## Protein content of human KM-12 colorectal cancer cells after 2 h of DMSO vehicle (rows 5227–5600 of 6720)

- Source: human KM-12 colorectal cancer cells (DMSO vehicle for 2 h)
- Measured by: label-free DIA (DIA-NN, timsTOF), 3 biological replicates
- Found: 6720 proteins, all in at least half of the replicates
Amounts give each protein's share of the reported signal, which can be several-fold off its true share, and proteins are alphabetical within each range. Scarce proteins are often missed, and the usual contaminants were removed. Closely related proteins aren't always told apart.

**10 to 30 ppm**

| Gene | Protein |
| --- | --- |
| AARSD1 | Alanyl-tRNA editing protein Aarsd1 |
| ABHD16A | Phosphatidylserine lipase ABHD16A |
| ACBD6 | Acyl-CoA-binding domain-containing protein 6 |
| ACP6 | Lysophosphatidic acid phosphatase type 6 |
| ADGRF1 | Adhesion G-protein coupled receptor F1 |
| AIDA | Axin interactor, dorsalization-associated protein |
| ALG1 | Chitobiosyldiphosphodolichol beta-mannosyltransferase |
| AMZ2 | Archaemetzincin-2 |
| ANKS1A | Ankyrin repeat and SAM domain-containing protein 1A |
| ANTXR2 | Anthrax toxin receptor 2 |
| APPL2 | DCC-interacting protein 13-beta |
| APTX | Aprataxin |
| ARHGAP21 | Rho GTPase-activating protein 21 |
| ARHGAP42 | Rho GTPase-activating protein 42 |
| ARHGEF39 | Rho guanine nucleotide exchange factor 39 |
| ARMC5 | Armadillo repeat-containing protein 5 |
| ARMC6 | Armadillo repeat-containing protein 6 |
| ARMH3 | Armadillo-like helical domain-containing protein 3 |
| ARRB1 | Beta-arrestin-1 |
| ATL2 | Atlastin-2 |
| ATP11B | Phospholipid-transporting ATPase IF |
| ATP1A3 | Sodium/potassium-transporting ATPase subunit alpha-3 |
| AUTS2 | Autism susceptibility gene 2 protein |
| BAP1 | Ubiquitin carboxyl-terminal hydrolase BAP1 |
| BCAP29 | B-cell receptor-associated protein 29 |
| BLOC1S3 | Biogenesis of lysosome-related organelles complex 1 subunit 3 |
| BMP4 | Bone morphogenetic protein 4 |
| BOLA3 | BolA-like protein 3 |
| BRD9 | Bromodomain-containing protein 9 |
| BRF1 | Transcription factor IIIB 90 kDa subunit |
| BRWD1 | Bromodomain and WD repeat-containing protein 1 |
| BSPRY | B box and SPRY domain-containing protein |
| C1D | Nuclear nucleic acid-binding protein C1D |
| C1orf226 | Uncharacterized protein C1orf226 |
| C2CD2 | C2 domain-containing protein 2 |
| CALCOCO2 | Calcium-binding and coiled-coil domain-containing protein 2 |
| CAPN7 | Calpain-7 |
| CARD11 | Caspase recruitment domain-containing protein 11 |
| CASKIN2 | Caskin-2 |
| CASP6 | Caspase-6 |
| CASP7 | Caspase-7 |
| CBLB | E3 ubiquitin-protein ligase CBL-B |
| CC2D1B | Coiled-coil and C2 domain-containing protein 1B |
| CCDC174 | Coiled-coil domain-containing protein 174 |
| CCDC43 | Coiled-coil domain-containing protein 43 |
| CCDC93 | Coiled-coil domain-containing protein 93 |
| CCNC | Cyclin-C |
| CD58 | Lymphocyte function-associated antigen 3 |
| CDYL | Chromodomain Y-like protein |
| CEP43 | Centrosomal protein 43 |
| CEP95 | Centrosomal protein of 95 kDa |
| CETN3 | Centrin-3 |
| CHAC2 | Glutathione-specific gamma-glutamylcyclotransferase 2 |
| CHM | Rab proteins geranylgeranyltransferase component A 1 |
| CHMP4A | Charged multivesicular body protein 4a |
| CHPF | Chondroitin sulfate synthase 2 |
| CINP | Cyclin-dependent kinase 2-interacting protein |
| CLK2 | Dual specificity protein kinase CLK2 |
| CLPTM1L | Lipid scramblase CLPTM1L |
| CLSTN1 | Calsyntenin-1 |
| CLU | Clusterin |
| CMTR2 | Cap-specific mRNA (nucleoside-2'-O-)-methyltransferase 2 |
| COMMD4 | COMM domain-containing protein 4 |
| COMMD9 | COMM domain-containing protein 9 |
| CRELD2 | Protein disulfide isomerase CRELD2 |
| CRLF3 | Cytokine receptor-like factor 3 |
| CSGALNACT2 | Chondroitin sulfate N-acetylgalactosaminyltransferase 2 |
| CSNK1G2 | Casein kinase I isoform gamma-2 |
| CTU1 | Cytoplasmic tRNA 2-thiolation protein 1 |
| CTU2 | Cytoplasmic tRNA 2-thiolation protein 2 |
| CXorf38 | Uncharacterized protein CXorf38 |
| CYP20A1 | Cytochrome P450 20A1 |
| DAP | Death-associated protein 1 |
| DDHD1 | Phospholipase DDHD1 |
| DEGS1 | Sphingolipid delta(4)-desaturase DES1 |
| DEPDC5 | GATOR1 complex protein DEPDC5 |
| DHPS | Deoxyhypusine synthase |
| DHTKD1 | 2-oxoadipate dehydrogenase complex component E1 |
| DHX32 | Putative pre-mRNA-splicing factor ATP-dependent RNA helicase DHX32 |
| DLG5 | Disks large homolog 5 |
| DNAJA4 | DnaJ homolog subfamily A member 4 |
| DNAJC25 | DnaJ homolog subfamily C member 25 |
| DNMT3A | DNA (cytosine-5)-methyltransferase 3A |
| DONSON | Protein downstream neighbor of Son |
| DTNB | Dystrobrevin beta |
| DTX2 | Probable E3 ubiquitin-protein ligase DTX2 |
| DTX4 | E3 ubiquitin-protein ligase DTX4 |
| DVL1/DVL1P1 | Segment polarity protein dishevelled homolog DVL-1 |
| DYNC2I2 | Cytoplasmic dynein 2 intermediate chain 2 |
| ECE1 | Endothelin-converting enzyme 1 |
| EFNB2 | Ephrin-B2 |
| EIF1B | Eukaryotic translation initiation factor 1b |
| ELMO2 | Engulfment and cell motility protein 2 |
| EME1 | Structure-specific endonuclease subunit EME1 |
| ENTR1 | Endosome-associated-trafficking regulator 1 |
| EPHA1 | Ephrin type-A receptor 1 |
| EPHB2 | Ephrin type-B receptor 2 |
| EPHB3 | Ephrin type-B receptor 3 |
| ERCC6L | DNA excision repair protein ERCC-6-like |
| ERGIC3 | Endoplasmic reticulum-Golgi intermediate compartment protein 3 |
| EXPH5 | Exophilin-5 |
| EXTL2 | Exostosin-like 2 |
| FA2H | Fatty acid 2-hydroxylase |
| FAHD2A | Oxaloacetate tautomerase FAHD2A, mitochondrial |
| FAM111A | Serine protease FAM111A |
| FAM20B | Glycosaminoglycan xylosylkinase |
| FAM234A | Protein FAM234A |
| FAM76A | Protein FAM76A |
| FANCM | Fanconi anemia group M protein |
| FEM1B | Protein fem-1 homolog B |
| FIGNL1 | Fidgetin-like protein 1 |
| FMR1 | Fragile X messenger ribonucleoprotein 1 |
| FN3KRP | Ketosamine-3-kinase |
| FNDC3A | Fibronectin type-III domain-containing protein 3A |
| FNTB | Protein farnesyltransferase subunit beta |
| FOXJ3 | Forkhead box protein J3 |
| FPGS | Folylpolyglutamate synthase, mitochondrial |
| FZD6 | Frizzled-6 |
| GALNS | N-acetylgalactosamine-6-sulfatase |
| GBA2 | Non-lysosomal glucosylceramidase |
| GDF15 | Growth/differentiation factor 15 |
| GGPS1 | Geranylgeranyl pyrophosphate synthase |
| GINS2 | DNA replication complex GINS protein PSF2 |
| GLTP | Glycolipid transfer protein |
| GLUL | Glutamine synthetase |
| GORAB | RAB6-interacting golgin |
| GORASP1 | Golgi reassembly-stacking protein 1 |
| GSTCD | Glutathione S-transferase C-terminal domain-containing protein |
| GSTZ1 | Maleylacetoacetate isomerase |
| GTF2IRD1 | General transcription factor II-I repeat domain-containing protein 1 |
| GUK1 | Guanylate kinase |
| GULP1 | PTB domain-containing engulfment adapter protein 1 |
| HDAC6 | Protein deacetylase HDAC6 |
| HDDC3 | Guanosine-3',5'-bis(diphosphate) 3'-pyrophosphohydrolase MESH1 |
| HEBP2 | Heme-binding protein 2 |
| HECA | Headcase protein homolog |
| HEMK2 | Methyltransferase HEMK2 |
| HERC4 | Probable E3 ubiquitin-protein ligase HERC4 |
| HIKESHI | Protein Hikeshi |
| HMGN3 | High mobility group nucleosome-binding domain-containing protein 3 |
| HPS5 | BLOC-2 complex member HPS5 |
| HSDL1 | Inactive hydroxysteroid dehydrogenase-like protein 1 |
| IFT56 | Intraflagellar transport protein 56 |
| IFT70A | Intraflagellar transport protein 70A |
| IGSF3 | Immunoglobulin superfamily member 3 |
| ING5 | Inhibitor of growth protein 5 |
| INIP | SOSS complex subunit C |
| IRF2 | Interferon regulatory factor 2 |
| IRF2BPL | Probable E3 ubiquitin-protein ligase IRF2BPL |
| ITPR2 | Inositol 1,4,5-trisphosphate-gated calcium channel ITPR2 |
| KANK1 | KN motif and ankyrin repeat domain-containing protein 1 |
| KANK2 | KN motif and ankyrin repeat domain-containing protein 2 |
| KAT5 | Histone acetyltransferase KAT5 |
| KCTD1 | BTB/POZ domain-containing protein KCTD1 |
| KCTD5 | BTB/POZ domain-containing protein KCTD5 |
| KDM6B | Lysine-specific demethylase 6B |
| KIF15 | Kinesin-like protein KIF15 |
| KIF1C | Kinesin-like protein KIF1C |
| KLC4 | Kinesin light chain 4 |
| KLHDC3 | Kelch domain-containing protein 3 |
| LAMA3 | Laminin subunit alpha-3 |
| LAMC2 | Laminin subunit gamma-2 |
| LANCL2 | LanC-like protein 2 |
| LGALSL | Galectin-related protein |
| LIAS | Lipoyl synthase, mitochondrial |
| LRCH3 | DISP complex protein LRCH3 |
| LRP10 | Low-density lipoprotein receptor-related protein 10 |
| LSAMP | Limbic system-associated membrane protein |
| LYRM2 | LYR motif-containing protein 2 |
| LYSMD2 | LysM and putative peptidoglycan-binding domain-containing protein 2 |
| MAN2B1 | Lysosomal alpha-mannosidase |
| MANSC1 | MANSC domain-containing protein 1 |
| MAP4K3 | Mitogen-activated protein kinase kinase kinase kinase 3 |
| MAP4K5 | Mitogen-activated protein kinase kinase kinase kinase 5 |
| MAPK8 | Mitogen-activated protein kinase 8 |
| MAPKAP1 | Target of rapamycin complex 2 subunit MAPKAP1 |
| MAPRE2 | Microtubule-associated protein RP/EB family member 2 |
| MARCKS | Myristoylated alanine-rich C-kinase substrate |
| MASTL | Serine/threonine-protein kinase greatwall |
| MBD4 | Methyl-CpG-binding domain protein 4 |
| MBTD1 | MBT domain-containing protein 1 |
| MCF2L | Guanine nucleotide exchange factor DBS |
| MCL1 | Induced myeloid leukemia cell differentiation protein Mcl-1 |
| MDP1 | Magnesium-dependent phosphatase 1 |
| MICOS13 | MICOS complex subunit MIC13 |
| MITD1 | MIT domain-containing protein 1 |
| MNT | Max-binding protein MNT |
| MRI1 | Methylthioribose-1-phosphate isomerase |
| MRPL52 | Large ribosomal subunit protein mL52 |
| MSL3 | MSL complex subunit 3 |
| MSRA | Mitochondrial peptide methionine sulfoxide reductase |
| MT2A/MT1E/MT1G/… | Metallothionein-2 |
| MTHFSD | Methenyltetrahydrofolate synthase domain-containing protein |
| MTMR14 | Phosphatidylinositol-3,5-bisphosphate 3-phosphatase MTMR14 |
| MYD88 | Myeloid differentiation primary response protein MyD88 |
| MYO15B | Unconventional myosin-XVB |
| MYO9B | Unconventional myosin-IXb |
| N4BP1 | NEDD4-binding protein 1 |
| NAV1 | Neuron navigator 1 |
| NBR1 | Next to BRCA1 gene 1 protein |
| NCOA4 | Nuclear receptor coactivator 4 |
| NCR3LG1 | Natural cytotoxicity triggering receptor 3 ligand 1 |
| NDUFAF5 | Arginine-hydroxylase NDUFAF5, mitochondrial |
| NEO1 | Neogenin |
| NFIX | Nuclear factor 1 X-type |
| NHS | Actin remodeling regulator NHS |
| NMRAL1 | NmrA-like family domain-containing protein 1 |
| NPRL3 | GATOR1 complex protein NPRL3 |
| NSD1 | Histone-lysine N-methyltransferase, H3 lysine-36 specific |
| OBI1 | ORC ubiquitin ligase 1 |
| OMA1 | Metalloendopeptidase OMA1, mitochondrial |
| OSBPL11 | Oxysterol-binding protein-related protein 11 |
| OSBPL2 | Oxysterol-binding protein-related protein 2 |
| P3H1 | Prolyl 3-hydroxylase 1 |
| PAN2 | PAN2-PAN3 deadenylation complex catalytic subunit PAN2 |
| PANK3 | Pantothenate kinase 3 |
| PARP16 | Protein mono-ADP-ribosyltransferase PARP16 |
| PAXIP1 | PAX-interacting protein 1 |
| PCK1 | Phosphoenolpyruvate carboxykinase, cytosolic [GTP] |
| PCSK9 | Proprotein convertase subtilisin/kexin type 9 |
| PDSS2 | All trans-polyprenyl-diphosphate synthase PDSS2 |
| PDXP | Chronophin |
| PEX19 | Peroxisomal biogenesis factor 19 |
| PEX5 | Peroxisomal targeting signal 1 receptor |
| PGM2L1 | Glucose 1,6-bisphosphate synthase |
| PHF21A | PHD finger protein 21A |
| PHKA1 | Phosphorylase b kinase regulatory subunit alpha, skeletal muscle isoform |
| PHKB | Phosphorylase b kinase regulatory subunit beta |
| PICK1 | PRKCA-binding protein |
| PIGQ | Phosphatidylinositol N-acetylglucosaminyltransferase subunit Q |
| PIK3CB | Phosphatidylinositol 4,5-bisphosphate 3-kinase catalytic subunit beta isoform |
| PIK3R1 | Phosphatidylinositol 3-kinase regulatory subunit alpha |
| PKN1 | Serine/threonine-protein kinase N1 |
| PKNOX1 | Homeobox protein PKNOX1 |
| PLA2G4B | Cytosolic phospholipase A2 beta |
| PLAUR | Urokinase plasminogen activator surface receptor |
| PLEKHF2 | Pleckstrin homology domain-containing family F member 2 |
| PNMA1 | Paraneoplastic antigen Ma1 |
| PNPLA4 | Patatin-like phospholipase domain-containing protein 4 |
| POLE2 | DNA polymerase epsilon subunit 2 |
| POLE4 | DNA polymerase epsilon subunit 4 |
| POLR2M | DNA-directed RNA polymerase II subunit GRINL1A |
| POLR3E | DNA-directed RNA polymerase III subunit RPC5 |
| POMP | Proteasome maturation protein |
| POMT1 | Protein O-mannosyl-transferase 1 |
| PPARG | Peroxisome proliferator-activated receptor gamma |
| PPM1B | Protein phosphatase 1B |
| PPP1R9A | Neurabin-1 |
| PPP1R9B | Neurabin-2 |
| PRDM15 | PR domain zinc finger protein 15 |
| PREPL | Prolyl endopeptidase-like |
| PRKCA | Protein kinase C alpha type |
| PRKRIP1 | PRKR-interacting protein 1 |
| PROM1 | Prominin-1 |
| PROSER1 | Proline and serine-rich protein 1 |
| PRR15 | Proline-rich protein 15 |
| PSEN1 | Presenilin-1 |
| PSMB10 | Proteasome subunit beta type-10 |
| PTGR3 | Prostaglandin reductase 3 |
| PTPN12 | Tyrosine-protein phosphatase non-receptor type 12 |
| PTPRA | Receptor-type tyrosine-protein phosphatase alpha |
| PUS3 | tRNA pseudouridine(38/39) synthase |
| PVR | Poliovirus receptor |
| PWWP2B | PWWP domain-containing protein 2B |
| QNG1 | Queuosine 5'-phosphate N-glycosylase/hydrolase |
| QSOX2 | Sulfhydryl oxidase 2 |
| RAB11FIP5 | Rab11 family-interacting protein 5 |
| RABEPK | Rab9 effector protein with kelch motifs |
| RAD1 | Cell cycle checkpoint protein RAD1 |
| RAD9A | Cell cycle checkpoint control protein RAD9A |
| RBM38 | RNA-binding protein 38 |
| RERE | Arginine-glutamic acid dipeptide repeats protein |
| REXO2 | Oligoribonuclease, mitochondrial |
| RLIG1 | RNA ligase 1 |
| RNPC3 | RNA-binding region-containing protein 3 |
| RPIA | Ribose-5-phosphate isomerase |
| RPP40 | Ribonuclease P protein subunit p40 |
| RYBP | RING1 and YY1-binding protein |
| SEMA3C | Semaphorin-3C |
| SFT2D2 | Vesicle transport protein SFT2B |
| SGO2 | Shugoshin 2 |
| SH3GLB1 | Endophilin-B1 |
| SHFL | Shiftless antiviral inhibitor of ribosomal frameshifting protein |
| SHPK | Sedoheptulokinase |
| SIRT5 | NAD-dependent protein deacylase sirtuin-5, mitochondrial |
| SIX4 | Homeobox protein SIX4 |
| SKA3 | Spindle and kinetochore-associated protein 3 |
| SKIC2 | Superkiller complex protein 2 |
| SKIC3 | Superkiller complex protein 3 |
| SKIL | Ski-like protein |
| SLC20A1 | Sodium-dependent phosphate transporter 1 |
| SLC30A6 | Zinc transporter 6 |
| SLC38A1 | Sodium-coupled neutral amino acid symporter 1 |
| SLC4A4 | Electrogenic sodium bicarbonate cotransporter 1 |
| SLC66A3 | Solute carrier family 66 member 3 |
| SLC67A1 | Solute carrier family 67 member A1 |
| SLC9A6 | Sodium/hydrogen exchanger 6 |
| SMCR8 | Guanine nucleotide exchange protein SMCR8 |
| SNX4 | Sorting nexin-4 |
| SP2 | Transcription factor Sp2 |
| SP3 | Transcription factor Sp3 |
| SPG21 | Maspardin |
| SQLE | Squalene monooxygenase |
| SSBP3 | Single-stranded DNA-binding protein 3 |
| STAT5B | Signal transducer and activator of transcription 5B |
| STAT6 | Signal transducer and activator of transcription 6 |
| STK11IP | Serine/threonine-protein kinase 11-interacting protein |
| STK38 | Serine/threonine-protein kinase 38 |
| STON2 | Stonin-2 |
| SWAP70 | Switch-associated protein 70 |
| SYK | Tyrosine-protein kinase SYK |
| SYNJ2 | Synaptojanin-2 |
| SYVN1 | E3 ubiquitin-protein ligase synoviolin |
| TADA2A | Transcriptional adapter 2-alpha |
| TAPT1 | Transmembrane anterior posterior transformation protein 1 homolog |
| TBC1D31 | TBC1 domain family member 31 |
| TBC1D8 | TBC1 domain family member 8 |
| TEAD4 | Transcriptional enhancer factor TEF-3 |
| TEP1 | Telomerase protein component 1 |
| TIGAR | Fructose-2,6-bisphosphatase TIGAR |
| TLN2 | Talin-2 |
| TMEM161A | Transmembrane protein 161A |
| TMEM200A | Transmembrane protein 200A |
| TMEM230 | Transmembrane protein 230 |
| TMEM65 | Transmembrane protein 65 |
| TMPPE | Transmembrane protein with metallophosphoesterase domain |
| TMPRSS4 | Transmembrane protease serine 4 |
| TMX3 | Protein disulfide-isomerase TMX3 |
| TNK2 | Activated CDC42 kinase 1 |
| TRAF7 | E3 ubiquitin-protein ligase TRAF7 |
| TRAPPC10 | Trafficking protein particle complex subunit 10 |
| TRAPPC11 | Trafficking protein particle complex subunit 11 |
| TRAPPC9 | Trafficking protein particle complex subunit 9 |
| TRIM29 | Tripartite motif-containing protein 29 |
| TRIM47 | E3 ubiquitin-protein ligase TRIM47 |
| TROAP | Tastin |
| TRPT1 | tRNA 2'-phosphotransferase 1 |
| TSC1 | Hamartin |
| TSPAN13 | Tetraspanin-13 |
| TSPAN15 | Tetraspanin-15 |
| TSPYL2 | Testis-specific Y-encoded-like protein 2 |
| TTC21B | Tetratricopeptide repeat protein 21B |
| TVP23C/TVP23B | Golgi apparatus membrane protein TVP23 homolog C |
| TXNDC9 | Thioredoxin domain-containing protein 9 |
| TXNRD2 | Thioredoxin reductase 2, mitochondrial |
| TYMS | Thymidylate synthase |
| UBIAD1 | UbiA prenyltransferase domain-containing protein 1 |
| UBN1 | Ubinuclein-1 |
| UBR1 | E3 ubiquitin-protein ligase UBR1 |
| UCKL1 | Uridine-cytidine kinase-like 1 |
| USP1 | Ubiquitin carboxyl-terminal hydrolase 1 |
| USP53 | Ubiquitin carboxyl-terminal hydrolase 53 |
| VCPIP1 | Deubiquitinating protein VCPIP1 |
| VPS41 | Vacuolar protein sorting-associated protein 41 homolog |
| WDFY3 | WD repeat and FYVE domain-containing protein 3 |
| WDR20 | WD repeat-containing protein 20 |
| WDR4 | tRNA (guanine-N(7)-)-methyltransferase non-catalytic subunit WDR4 |
| WDR45 | WD repeat domain phosphoinositide-interacting protein 4 |
| WWP2 | NEDD4-like E3 ubiquitin-protein ligase WWP2 |
| XIAP | E3 ubiquitin-protein ligase XIAP |
| XPR1 | Solute carrier family 53 member 1 |
| YBEY | Endoribonuclease YbeY |
| ZC3H6 | Zinc finger CCCH domain-containing protein 6 |
| ZFP62 | Zinc finger protein 62 homolog |
| ZGPAT | Zinc finger CCCH-type with G patch domain-containing protein |
| ZNF146 | Zinc finger protein OZF |
| ZNF148 | Zinc finger protein 148 |
| ZNF217 | Zinc finger protein 217 |
| ZNF316 | Zinc finger protein 316 |
| ZNF592 | Zinc finger protein 592 |
| ZNF669 | Zinc finger protein 669 |
| ZNF845 | Zinc finger protein 845 |
| ZSWIM8 | Zinc finger SWIM domain-containing protein 8 |
| ZWINT | Outer kinetochore KNL1 complex subunit ZWINT |